Mus musculus Triobp TRIO and F-actin-binding protein [Q99KW3]

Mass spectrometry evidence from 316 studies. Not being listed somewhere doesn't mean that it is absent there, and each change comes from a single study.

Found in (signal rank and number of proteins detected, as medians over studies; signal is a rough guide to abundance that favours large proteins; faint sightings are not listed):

* tendon  no. 200 of 2300 (1 study)
* glomeruli  no. 940 of 9700 (1 study)
* J774A.1 cells (Mus musculus with Mycobacterium smegmatis)  no. 230 of 390 (1 study)
* lung fibroblasts  no. 1100 of 7100 (1 study)
* skin fibroblasts  no. 970 of 5400 (1 study)
* glomerular endothelial cells  no. 920 of 4000 (1 study)
* E0771 cells  no. 1100 of 6000 (1 study)
* mesangial cells  no. 940 of 3500 (1 study)
* IMG microglial cells  no. 1500 of 8100 (1 study)
* cardiac endothelial cells  no. 760 of 2100 (1 study)
* 3T3-L1 adipocytes  no. 780 of 2200 (1 study)
* liver sinusoidal endothelial cells  no. 1400 of 6500 (1 study)
* calvarial osteoblasts  no. 1200 of 4800 (1 study)
* NIH-3T3 cells  no. 1200 of 4900 (7 studies, 690 to 2200)
* kidney glomerulus  no. 1600 of 8800 (1 study)
* podocytes  no. 1300 of 5500 (2 studies, 1100 to 1500)
* liver endothelial cells  no. 1100 of 4100 (1 study)
* hepatoma cells  no. 1700 of 8600 (1 study)
* TtT/GF cells  no. 840 of 2000 (1 study)
* lung neutrophils  no. 1300 of 4000 (2 studies, 1200 to 1300)
* pericytes  no. 1400 of 5000 (1 study)
* bEnd.3 cells  no. 1500 of 5300 (2 studies, 1200 to 1800)
* cortical GFP-negative cells  no. 1300 of 3900 (2 studies, 1200 to 1400)
* spermatocytes  no. 1700 of 7000 (1 study)
* large intestine  no. 1800 of 7300 (1 study)
* diaphragm  no. 1700 of 6100 (1 study)
* embryonic fibroblasts  no. 1800 of 6400 (21 studies, middle half 1500 to 2500)
* fibroblasts  no. 1800 of 6400 (2 studies, 1400 to 2200)
* Th17 cells  no. 1800 of 6000 (1 study)
* glomerulus  no. 1700 of 5100 (4 studies, 1200 to 1800)
* gonadal adipose tissue  no. 1900 of 6400 (1 study)
* lens fiber cells  no. 1200 of 2400 (1 study)
* ML-1 cells  no. 2000 of 7000 (1 study)
* T-cell blasts  no. 1600 of 4100 (1 study)
* induced regulatory T cells  no. 1600 of 3800 (1 study)
* LLC cells  no. 1900 of 5500 (1 study)
* MH22a cells  no. 2100 of 6300 (1 study)
* lung  no. 2000 of 5700 (16 studies, middle half 1900 to 2600)
* bone marrow neutrophils  no. 1700 of 4000 (3 studies, 1200 to 2200)
* kidney medullary cells  no. 1800 of 4200 (1 study)
* mast cells  no. 2200 of 6600 (1 study)
* C2C12 cells  no. 2200 of 6100 (2 studies, 1300 to 3100)
* lung adenocarcinoma cells  no. 2100 of 5500 (1 study)
* MEF cells  no. 2000 of 5100 (1 study)
* ovary  no. 2400 of 6900 (2 studies, 2100 to 2600)
* hepatocytes  no. 2400 of 7100 (2 studies, 2400 to 2500)
* lung tumor  no. 2200 of 5500 (1 study)
* colon epithelial cells  no. 2500 of 6800 (3 studies, 2000 to 2500)
* lymph node T cells  no. 2500 of 7000 (1 study)
* synovial fluid cells  no. 1700 of 3100 (1 study)
* thoracic aorta  no. 2700 of 7900 (1 study)
* naive CD4+ T cells  no. 2000 of 4200 (2 studies, 1500 to 2400)
* MIN6 cells  no. 2800 of 8300 (1 study)
* spermatogonia  no. 2400 of 5900 (2 studies, 2200 to 2600)
* tenocytes  no. 2400 of 6200 (1 study)
* CD8+ T cells  no. 2700 of 7700 (5 studies, 1300 to 4700)
* mIMCD-3 cells  no. 2200 of 5100 (2 studies, 1700 to 2800)
* intestinal epithelial cells  no. 2700 of 7300 (1 study)
* colon epithelium (Mus musculus with Citrobacter rodentium)  no. 2500 of 6300 (1 study)
* muscle  no. 1900 of 3500 (1 study)
* peritoneal macrophages  no. 2600 of 6800 (1 study)
* cerebral microvessels  no. 1500 of 2300 (1 study)
* small intestine  no. 2500 of 6000 (2 studies, 1800 to 3100)
* colon  no. 2900 of 8200 (4 studies, 2300 to 3900)
* intestine  no. 2800 of 7600 (3 studies, 2000 to 3000)
* subcutaneous white adipose tissue  no. 2800 of 7100 (2 studies, 1900 to 3600)
* aorta  no. 2200 of 4600 (2 studies, 1900 to 2600)
* intestinal crypts  no. 2200 of 4100 (1 study)
* brain endothelial cells  no. 2400 of 4900 (4 studies, 1100 to 4400)
* Hoxb8-derived neutrophils  no. 2100 of 3900 (1 study)
* jejunum  no. 3000 of 7600 (2 studies, 2500 to 3500)
* sciatic nerve  no. 2800 of 6700 (4 studies, 1800 to 3100)
* gonadal white adipocytes  no. 3000 of 7600 (1 study)
* subcutaneous adipose tissue  no. 3200 of 8700 (1 study)
* epididymal white adipose tissue  no. 2600 of 5500 (4 studies, 1800 to 3200)
* alveolar type 2 cells  no. 2100 of 3700 (1 study)
* paw skin  no. 2900 of 6900 (2 studies, 2500 to 3400)
* kidney tubules  no. 2800 of 6100 (2 studies, 2700 to 2800)
* small intestine epithelium  no. 2500 of 4900 (1 study)
* visceral adipose tissue  no. 2900 of 6400 (2 studies, 2500 to 3300)
* heart  no. 2500 of 4800 (11 studies, middle half 2200 to 3200)
* lens  no. 2000 of 3100 (2 studies, 1900 to 2100)
* pluripotent stem cells  no. 3100 of 7000 (1 study)
* brain  no. 3200 of 7500 (5 studies, 2300 to 6400)
* kidney  no. 3000 of 6600 (13 studies, middle half 2600 to 3700)
* B16 cells  no. 2800 of 5600 (1 study)
* Th2 cells  no. 3200 of 7200 (2 studies, 3000 to 3400)
* leukemia stem cells  no. 3000 of 6100 (2 studies, 2100 to 3800)
* Paneth cells  no. 2600 of 4600 (1 study)
* bone marrow  no. 3300 of 7600 (2 studies, 2400 to 4300)
* posterior presomitic mesoderm  no. 3300 of 7400 (1 study)
* pancreatic cancer cells  no. 3200 of 7100 (1 study)
* Paneth cells (Mus musculus with Salmonella enterica)  no. 2600 of 4600 (1 study)
* heart left ventricle  no. 2700 of 5000 (3 studies, 2600 to 3400)
* iKras PDAC cells  no. 2800 of 5100 (1 study)
* peritoneal exudate cells  no. 2700 of 4700 (1 study)
* round spermatids  no. 3200 of 7000 (1 study)
* neural stem cells  no. 3000 of 6000 (2 studies, 660 to 5400)
* CGR8 cells  no. 3000 of 6000 (1 study)
* blood myeloid cells  no. 3000 of 6000 (1 study)
* cortical astrocytes  no. 3200 of 6500 (1 study)
* mini-oocytes  no. 3100 of 6000 (1 study)
* stomach  no. 3500 of 7700 (3 studies, 2200 to 3700)
* colon (Mus musculus with Citrobacter rodentium)  no. 2700 of 4700 (1 study)
* right ventricle  no. 2800 of 5100 (1 study)
* blood progenitor cells  no. 3600 of 8300 (1 study)
* B16-F10 cells  no. 3500 of 7400 (1 study)
* cardiac outflow tract  no. 3200 of 6200 (1 study)
* spinal cord macrophages  no. 3700 of 8400 (1 study)
* liver  no. 3100 of 5700 (39 studies, middle half 2700 to 3400)
* activated CD4+ T cells  no. 2800 of 4800 (1 study)
* embryo head  no. 3500 of 7400 (1 study)
* right atrium  no. 3000 of 5500 (2 studies, 2800 to 3200)
* MutuDC cells  no. 3300 of 6400 (1 study)
* left atrium  no. 3000 of 5300 (2 studies, 2900 to 3100)
* embryonic stem cells  no. 3100 of 5700 (16 studies, middle half 2900 to 3500)
* somites  no. 3600 of 7500 (1 study)
* testis  no. 3700 of 7800 (4 studies, 2900 to 5400)
* late 2-cell embryo  no. 3000 of 5200 (2 studies, 2700 to 3400)
* skeletal muscle  no. 2600 of 3800 (5 studies, 1100 to 3800)
* bone marrow inflammatory monocytes  no. 3500 of 6700 (1 study)
* forebrain  no. 3700 of 7600 (1 study)
* cortical neurons (Mus musculus with West Nile virus)  no. 3000 of 4800 (1 study)
* peritoneal mast cells  no. 3000 of 4700 (1 study)
* anterior presomitic mesoderm  no. 3800 of 7500 (1 study)
* dorsal root ganglion  no. 4100 of 8800 (2 studies, 3600 to 4700)
* CLU177 cells  no. 2800 of 4100 (1 study)
* left ventricle  no. 3200 of 5300 (2 studies, 2600 to 3800)
* BV-2 cells  no. 3800 of 7100 (2 studies, 2000 to 5600)
* spleen  no. 3900 of 7400 (6 studies, 1500 to 5300)
* blastocyst  no. 3200 of 5200 (2 studies, 3100 to 3400)
* pancreatic islets  no. 3900 of 7200 (2 studies, 3700 to 4000)
* Hepa 1-6 cells  no. 4000 of 7800 (1 study)
* brown adipose tissue  no. 3300 of 5300 (4 studies, 2400 to 4100)
* bone marrow-derived macrophages  no. 3700 of 6300 (5 studies, 1600 to 4300)
* small cell lung cancer cells  no. 3500 of 5700 (1 study)
* pelvis  no. 3600 of 6100 (1 study)
* distal colon  no. 3600 of 6000 (1 study)
* head  no. 3600 of 5800 (1 study)
* striatum  no. 4200 of 7800 (1 study)
* cultured microglia  no. 4000 of 7000 (1 study)
* femur  no. 3800 of 6200 (1 study)
* cortical neurons  no. 3900 of 6700 (2 studies, 2900 to 5000)
* cardiomyocytes  no. 3600 of 5500 (1 study)
* gastruloids  no. 3500 of 5000 (1 study)
* adipose tissue  no. 3900 of 6500 (1 study)
* embryo  no. 3700 of 5700 (1 study)
* forearm bone  no. 3900 of 6400 (1 study)
* ileum  no. 3900 of 6100 (1 study)
* proximal colon  no. 3800 of 5900 (1 study)
* cytotoxic T cells  no. 3900 of 6000 (1 study)
* pancreas  no. 4400 of 7400 (2 studies, 4300 to 4500)
* AML cells  no. 3800 of 5600 (1 study)
* NSC-34 cells  no. 4100 of 6300 (1 study)
* CD4+ T cells  no. 4600 of 7200 (4 studies, 2500 to 5200)
* J774A.1 cells  no. 4100 of 5900 (1 study)
* thymus  no. 4900 of 7900 (2 studies, 4600 to 5200)
* retina  no. 4800 of 7500 (2 studies, 4700 to 4900)

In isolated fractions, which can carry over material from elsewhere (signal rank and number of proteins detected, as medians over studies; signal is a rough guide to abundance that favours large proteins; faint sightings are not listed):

* dermal microvascular endothelial cells, extracellular vesicles  no. 300 of 3300 (1 study)
* lung, nuclear extract  no. 470 of 7400 (1 study)
* kidney, nuclear extract  no. 620 of 7200 (1 study)
* liver, nuclear extract  no. 700 of 6500 (1 study)
* E0771 LM2 cells, plasma membrane  no. 950 of 3300 (1 study)
* brain microvessels, microvascular fragments  no. 2300 of 9100 (1 study)
* embryonic stem cells, chromatin  no. 2300 of 7900 (1 study)

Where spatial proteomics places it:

* actin-binding proteins  cortical neurons

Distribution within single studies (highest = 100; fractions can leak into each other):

* glomerular endothelial cells 100, mesangial cells 96, podocytes 45
* kidney 100, liver 79, brain 39
* kidney 100, large intestine 87, liver 81, gonadal adipose tissue 79, down to brain 16
* paw skin 100, sciatic nerve 80, dorsal root ganglion 37, dorsal spinal cord 32
* fractions of neural stem cells: nucleus 100, whole 40, cytosol 35

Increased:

* primary B cells from mouse lymph nodes | activated vs naive | 1.5-fold (n=3)
* CD19+ B cells sorted from lymph nodes of adult C57BL/6 mice | LPS and IL-4 (24 h) vs naive | 1.6-fold (n=3)
* B cells purified from lymph nodes of adult C57BL/6 mice | anti-CD40 + IL-4 (40 h) vs naive | 1.5-fold (n=3)
* B cells purified from lymph nodes of adult C57BL/6 mice | anti-IgM + anti-CD40 + IL-4 (40 h) vs naive | 1.6-fold (n=3)
* B cells purified from lymph nodes of adult C57BL/6 mice | anti-IgM + IL-4 (40 h) vs naive | 2.1-fold (n=3)
* primary CD4+ T cells from mice transduced with an empty vector | CD3/CD28 activation for 48 h vs non-stimulated, empty vector | 1.7-fold (n=4)
* CD8 T cells from spleen of mice | Ant2 knockout vs wild type | quantified only in Ant2 knockout (n=5)
* CD8+ T cells from wild-type mice | CD3/CD28 stimulation for 48 h vs not stimulated, Foxk1 knockout | 1.6-fold (n=4)
* mouse EPP2 pancreatic cancer cells with doxycycline-induced Cas9 | Ctu1 knockout vs control, both with 50 nM rapamycin | 1.6-fold (n=5)
* mouse EPP2 pancreatic cancer cells with doxycycline-induced Cas9 | Elp3 knockout vs control, both with 50 nM rapamycin | 1.6-fold (n=5)
* mouse EPP2 pancreatic cancer cells with doxycycline-induced Cas9 | 50 nM rapamycin (40 h) vs DMSO in Ctu1 knockout cells | 1.6-fold (n=5)
* mouse EPP2 pancreatic cancer cells with doxycycline-induced Cas9 | 50 nM rapamycin (40 h) vs DMSO in Elp3 knockout cells | 1.6-fold (n=5)
* neutrophils differentiated from mouse Hoxb8 cells for 4 days vs mouse Hoxb8 cell-derived progenitors, before differentiation | day 4 neutrophils vs day 0 progenitors, control cells | 5.1-fold (n=3)
* immortalized adult-derived mouse microglial (IMG) cells | LPS (24 h) vs untreated, in wild type cells | 1.6-fold (n=3)
* immortalized bone-marrow-derived macrophages from mice | transfected Kdo2-lipid A (1 ng/mL, 24 h) vs untreated | 2.3-fold (n=3)
* immortalized bone-marrow-derived macrophages from mice | Pam3CSK4 priming then transfected Kdo2-lipid A vs untreated | 2.3-fold (n=3)
* inguinal white adipose tissue of adult male C57BL/6J mice | high-fat diet-induced obesity vs chow-fed control | 1.8-fold (n=5)
* mini-gut organoids grown from mouse Lgr5+ intestinal stem cells in Matrigel | differentiated enterocyte-like state (Wnt inhibition with IWP-2) vs crypt-like state (Wnt stimulation with CHIR99021) | 2-fold (n=3)
* mini-gut organoids grown in Matrigel from mouse Lgr5+ intestinal stem cells | differentiated (Wnt inhibition, IWP-2) vs crypt-like (Wnt stimulation, CHIR99021) | 2-fold (n=3)
* whole lenses of postnatal day 30 C57BL/6J mice vs whole lenses of postnatal day 1 C57BL/6J mice | postnatal day 30 vs postnatal day 1, wild type | 1.6-fold (n=3)
* livers of adult female mice after 24 h fasting | hepatocyte Tsc1 knockout with RagA GTP vs wild type | 1.4-fold (n=4)
* mouse macrophages in culture | Neisseria OMVs (50 µg/mL, 24 h) vs PBS | 1.6-fold (n=3)
* macrophages differentiated in culture from mouse Hoxb8 progenitors with M-CSF | poly(I:C) (10 µg/ml, 24 h) vs untrained | 1.6-fold (n=4)
* CD11b-positive microglia isolated from cerebrum of mice | APP NL-G-F knock-in vs wild type, 12 months old | 1.5-fold (n=3)
* oocyte-like cells (mini-oocytes) induced in culture from mouse embryonic stem cells vs fully grown oocytes collected from ovaries of mice | 4F mini-oocytes (day 21) vs in vivo fully grown oocytes | 1.6-fold (n=3)
* oocyte-like cells (mini-oocytes) induced in culture from mouse embryonic stem cells vs fully grown oocytes collected from ovaries of mice | 8F mini-oocytes (day 21) vs in vivo fully grown oocytes | 1.8-fold (n=3)
* mouse prostate cancer MPC3 cells | RNF185 shRNA knockdown vs empty pLKO vector control | 1.8-fold (n=3)
* neocortex lysate of CD-1 mice | E15.5 vs E14 | 2.2-fold (n=3)
* primary hepatocytes isolated from liver of adult male C57BL/6NTac mice and 2D-cultured vs liver of adult male C57BL/6NTac mice | 24 h 2D culture of primary hepatocytes vs whole liver | 1.5-fold (n=8)
* phagosomes isolated from RAW264.7 mouse macrophages | IFN-γ activation vs resting | 5.8-fold (n=3)
* right ventricle of adult mice | high-fat diet, L-NAME and chronic hypoxia vs standard chow diet | 1.5-fold (n=4)
* right ventricle of adult mice | chronic hypoxia added to high-fat diet and L-NAME vs high-fat diet and L-NAME alone | 1.6-fold (n=5)

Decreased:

* splenic CD23+ B cells from mice, purified and stimulated in vitro | TLR9 ligand added vs none, in wild-type B cells stimulated with anti-IgM and anti-CD40 | 1.4-fold (n=4)
* splenic CD23+ B cells from mice, purified and stimulated in vitro | TLR9 ligand added vs none, in Rock1 knockout B cells stimulated with anti-IgM and anti-CD40 | 1.3-fold (n=4)
* brain of C57BL/6J mice | 4 weeks vs 1 week of age | 1.6-fold (n=9)
* mouse embryonic fibroblasts and early iPSC colonies during reprogramming with Yamanaka factors | day 3 vs day 0 of reprogramming, CYLD-deficient | 1.7-fold (n=3)
* mouse embryonic stem cells (E14TG2a) differentiated towards epiblast-like cells | 48 h of epiblast-like cell induction vs untreated | 2-fold (n=4)
* mouse embryonic stem cell-derived gastruloids | 120 h vs 0 h | 1.6-fold (n=3)
* heart tissue of mice | heterozygous Chchd10 mutant knock-in vs wild type | 1.7-fold (n=4)
* immortalized adult-derived mouse microglial (IMG) cells | Kdm5b knockout pool vs wild type, both with LPS for 24 h | 1.7-fold (n=3)
* cytoplasmic fraction of livers from 3-month-old C57BL/6 mice | hepatocyte-specific Atg7 knockout vs control | 2.1-fold
* cytoplasmic fraction of livers from 3-month-old C57BL/6 mice | hepatocyte Atg7 knockout with p62 S351A vs control | 1.9-fold
* sorted male germ cells from mouse testis | zygotene vs leptotene spermatocytes | 2-fold (n=3)

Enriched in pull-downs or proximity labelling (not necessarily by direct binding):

* immunoprecipitates from brain hemispheres of newborn (P0) mice | anti-MYT1L pull-down vs IgG control, in wild-type mice | 130-fold (n=3)
* immunoprecipitates from brain hemispheres of newborn (P0) mice | anti-MYT1L pull-down vs IgG control, in heterozygous Myt1l mutant mice | 160-fold (n=3)
* immunoprecipitates from brain hemispheres of newborn (P0) mice | anti-MYT1L pull-down vs IgG control, in homozygous Myt1l mutant mice | 150-fold (n=3)
* streptavidin pull-downs from mouse HT-22 hippocampal cells | BACE1-BirA (48 h biotin) vs sham-transfected control (48 h biotin) | quantified only in BACE1-BirA 48 h (n=3)
* anti-GR chromatin pull-downs from liver of mice on a low-fat diet vs anti-IgG chromatin pull-downs from liver of mice on a low-fat diet | GR ChIP vs IgG ChIP, low-fat diet | quantified only in LF GR (n=3)
* anti-GR chromatin pull-downs from liver of mice on a high-fat diet vs anti-IgG chromatin pull-downs from liver of mice on a high-fat diet | GR ChIP vs IgG ChIP, high-fat diet | quantified only in HF GR (n=3)

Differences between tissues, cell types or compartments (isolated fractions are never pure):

* extracellular vesicles from mouse 4T1 breast cancer cells | MoVes vs large EVs | 4.4-fold lower (n=3)
* Mus musculus | GFP-positive interneurons vs GFP-negative cells, both from sham mice | 2.8-fold lower (n=6)
* Mus musculus | kidney vs brain | 2.5-fold higher (n=2)
* Mus musculus | liver vs brain | 2-fold higher (n=2)
* Mus musculus nuclear extract | lung vs liver, ZT10 | 1.8-fold higher (n=3)
* mouse neural stem cells | nucleus vs whole cell input | 2.5-fold higher (n=4)
* mouse neural stem cells | nucleus vs cytosol | 2.9-fold higher (n=4)
* Mus musculus | podocytes vs endothelial cells | 2.2-fold lower (n=5)
* Mus musculus T-cell blasts | TIS vs parental cell lysate | 2.6-fold lower (n=3)
* Mus musculus T-cell blasts | exosomes vs parental cell lysate | 2.5-fold lower (n=3)

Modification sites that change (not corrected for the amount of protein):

* S1101 phosphorylation (Q99KW3): mouse Ba/F3 pro-B cells expressing JAK2 | JAK2 V617F vs wild-type JAK2, both untreated | 2.9-fold lower (n=4)
* S1101 phosphorylation (Q99KW3): mouse Ba/F3 pro-B cells expressing JAK2 | EPO vs untreated, wild-type JAK2 | 2-fold lower (n=4)
* S1101 phosphorylation (Q99KW3): mouse Ba/F3 pro-B cells expressing JAK2 V617F | Ybx1 shRNA knockdown vs non-targeting shRNA | quantified only in shNT control (n=4)
* S1101 phosphorylation (Q99KW3): quiescent primary lung fibroblasts from mice, grown to confluence in culture | 32 °C vs 37 °C, both in 350 mOsm/l medium | 1.9-fold lower (n=2)
* S1603 phosphorylation (Q99KW3): 3T3-L1 adipocytes differentiated in culture from fibroblasts | BCNU and auranofin (2 h) vs untreated, both without insulin | 3-fold lower (n=4)
* S1603 phosphorylation (Q99KW3): 3T3-L1 adipocytes differentiated in culture from fibroblasts | BCNU and auranofin (2 h) vs untreated, both stimulated with insulin | 2.4-fold lower (n=4)
* S1604 phosphorylation (Q99KW3): mouse 3T3-L1 adipocytes differentiated in culture | dexamethasone vs untreated, both insulin-stimulated | 1.7-fold lower (n=4)
* S1604 phosphorylation (Q99KW3): mouse 3T3-L1 adipocytes differentiated in culture | dexamethasone vs untreated, both unstimulated | 2.7-fold lower (n=4)
* S1604 phosphorylation (Q99KW3): mouse NIH3T3 cell clones stably expressing human Erk1 | day 3 vs day 1 after plating, Erk1 R84H | 1.6-fold lower (n=3)
* S1604 phosphorylation (Q99KW3): mouse NMuMG mammary epithelial cells stably expressing the indicated construct | Fgfr2 lacking exon 18 overexpression vs GFP | 2.2-fold higher (n=4)
* S2011 phosphorylation (Q99KW3): Erk1-knockout, Erk2-null mouse embryonic stem cells expressing analogue-sensitive Erk2 Q103A and inducible cRAF-ErT2 | 4OHT induction of cRAF-ErT2 (2 h) vs non-induced, both with DMSO | 1.5-fold higher (n=3)
* S245 phosphorylation (Q99KW3): quiescent primary lung fibroblasts from mice, grown to confluence in culture | 32 °C vs 37 °C, both in 350 mOsm/l medium | 2.4-fold lower (n=2)
* S327 phosphorylation (Q99KW3): quiescent primary lung fibroblasts from mice, grown to confluence in culture | 32 °C vs 37 °C, both in 350 mOsm/l medium | 1.8-fold lower (n=2)
* S47 phosphorylation (Q99KW3): mouse 3T3-L1 adipocytes differentiated in culture | dexamethasone vs untreated, both unstimulated | 6.3-fold lower (n=4)
* S555 phosphorylation (Q99KW3): mouse 3T3-L1 adipocytes differentiated in culture | chronic insulin vs untreated, both insulin-stimulated | 4.8-fold higher (n=4)
* S555 phosphorylation (Q99KW3): mouse 3T3-L1 adipocytes differentiated in culture | chronic insulin vs untreated, both unstimulated | 3.8-fold higher (n=4)
* S555 phosphorylation (Q99KW3): quiescent primary lung fibroblasts from mice, grown to confluence in culture | 32 °C vs 37 °C, both in 350 mOsm/l medium | 1.5-fold lower (n=2)
* S591 phosphorylation (Q99KW3): mouse 3T3-L1 adipocytes differentiated in culture | dexamethasone vs untreated, both insulin-stimulated | 4.1-fold lower (n=4)
* S596 phosphorylation (Q99KW3): mouse 3T3-L1 adipocytes differentiated in culture | dexamethasone vs untreated, both insulin-stimulated | 8.9-fold lower (n=4)
* S638 phosphorylation (Q99KW3): mouse Ba/F3 pro-B cells expressing JAK2 | EPO vs untreated, wild-type JAK2 | quantified only in WT EPO (n=4)
* S638 phosphorylation (Q99KW3): mouse Ba/F3 pro-B cells expressing JAK2 | ruxolitinib and EPO vs EPO alone, wild-type JAK2 | quantified only in WT EPO (n=4)
* S661 phosphorylation (Q99KW3): mouse Ba/F3 pro-B cells expressing JAK2 | EPO vs untreated, wild-type JAK2 | 3.7-fold higher (n=4)
* S661 phosphorylation (Q99KW3): mouse Ba/F3 pro-B cells expressing JAK2 | ruxolitinib and EPO vs EPO alone, wild-type JAK2 | 2.1-fold lower (n=4)
* S674 phosphorylation (Q99KW3): quiescent primary lung fibroblasts from mice, grown to confluence in culture | 450 mOsm/l medium vs 350 mOsm/l control, both at 37 °C | 1.5-fold lower (n=2)
* S841 phosphorylation (Q99KW3): mouse 3T3-L1 adipocytes differentiated in culture | insulin (100 nM, 10 min) vs no insulin, in dexamethasone-treated cells | 2.2-fold higher (n=4)
* S841 phosphorylation (Q99KW3): mouse 3T3-L1 adipocytes differentiated in culture | chronic insulin vs untreated, both insulin-stimulated | 6.5-fold higher (n=4)
* S841 phosphorylation (Q99KW3): mouse 3T3-L1 adipocytes differentiated in culture | chronic insulin vs untreated, both unstimulated | 7.5-fold higher (n=4)
* S841 phosphorylation (Q99KW3): quiescent primary lung fibroblasts from mice, grown to confluence in culture | 32 °C vs 37 °C, both in 350 mOsm/l medium | 1.4-fold lower (n=2)
* S900 phosphorylation (Q99KW3): mouse 3T3-L1 adipocytes differentiated in culture | chronic insulin vs untreated, both insulin-stimulated | 3.9-fold higher (n=4)
* S908 phosphorylation (Q99KW3): mouse 3T3-L1 adipocytes differentiated in culture | chronic insulin vs untreated, both insulin-stimulated | 3.9-fold higher (n=4)
* S965 phosphorylation (Q99KW3): ULK1/ULK2 double knockout mouse embryonic fibroblasts | HBSS starvation (1 h) vs fed DMEM, in ULK1-re-expressing cells | 1.5-fold higher (n=5)
* T1615 phosphorylation (Q99KW3): Erk1-knockout, Erk2-null mouse embryonic stem cells expressing analogue-sensitive Erk2 Q103A and inducible cRAF-ErT2 | 4OHT induction of cRAF-ErT2 (2 h) vs non-induced, both with DMSO | 5-fold higher (n=3)
* T1650 phosphorylation (Q99KW3): quiescent primary lung fibroblasts from mice, grown to confluence in culture | 32 °C vs 37 °C, both in 350 mOsm/l medium | 5.3-fold lower (n=2)
* Y1497 phosphotyrosine (Q99KW3): mouse NMuMG mammary epithelial cells stably expressing the indicated construct | Fgfr2 lacking exon 18 vs full-length Fgfr2 | 2.5-fold higher (n=3)
* Y1503 phosphotyrosine (Q99KW3): mouse NMuMG mammary epithelial cells stably expressing the indicated construct | Fgfr2 lacking exon 18 vs full-length Fgfr2 | 1.8-fold higher (n=3)
* Y1594 phosphorylation (Q99KW3): mouse NMuMG mammary epithelial cells stably expressing the indicated construct | Fgfr2 lacking exon 18 overexpression vs GFP | quantified only in Fgfr2-dE18 (n=4)
* Y1594 phosphotyrosine (Q99KW3): mouse NMuMG mammary epithelial cells stably expressing the indicated construct | Fgfr2 lacking exon 18 vs full-length Fgfr2 | 2.1-fold higher (n=3)
* Y1970 phosphotyrosine (Q99KW3): mouse NMuMG mammary epithelial cells stably expressing the indicated construct | Fgfr2 lacking exon 18 vs full-length Fgfr2 | 3.2-fold higher (n=3)
* Y1974 phosphorylation (Q99KW3): mouse NMuMG mammary epithelial cells stably expressing the indicated construct | Fgfr2 lacking exon 18 overexpression vs GFP | quantified only in Fgfr2-dE18 (n=4)
* Y1974 phosphotyrosine (Q99KW3): mouse NMuMG mammary epithelial cells stably expressing the indicated construct | Fgfr2 lacking exon 18 vs full-length Fgfr2 | 2.5-fold higher (n=3)